Title: EMC6 (ER membrane protein complex subunit 6) in Gallus gallus

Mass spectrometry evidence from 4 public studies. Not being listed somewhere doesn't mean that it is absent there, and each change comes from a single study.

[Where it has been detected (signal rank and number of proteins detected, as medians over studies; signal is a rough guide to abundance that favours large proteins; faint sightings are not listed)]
- brain | #2200 of 6300 (1 study)
- chondrogenic micromass culture | #2800 of 5900 (1 study)
- liver | #2900 of 5300 (1 study)

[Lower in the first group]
- day 15 vs day 1 of chondrogenic culture [chondrogenic micromass cultures from chicken embryonic limb bud chondroprogenitor cells]: 2.2-fold (n=3)
- day 6 vs day 1 of chondrogenic culture [chondrogenic micromass cultures from chicken embryonic limb bud chondroprogenitor cells]: 3.6-fold (n=3)

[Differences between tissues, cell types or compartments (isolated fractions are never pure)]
- migrasomes (collagen) vs cell body [Gallus gallus embryo cells]: 2.5-fold higher (n=3)
- migrasomes (trypsin) vs cell body [Gallus gallus embryo cells]: 2.1-fold higher (n=2)